== XP_020927726.1 – protein SET isoform X3 in Sus scrofa ==

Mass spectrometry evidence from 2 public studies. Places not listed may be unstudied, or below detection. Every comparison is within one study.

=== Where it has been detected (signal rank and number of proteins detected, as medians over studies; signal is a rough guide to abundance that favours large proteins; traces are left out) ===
- skeletal muscle (thigh): rank 600 of 1700 (1 study)
- skeletal muscle (upper arm): rank 650 of 1600 (1 study)
- heart: rank 700 of 1700 (1 study)
- skeletal muscle: rank 730 of 1400 (1 study)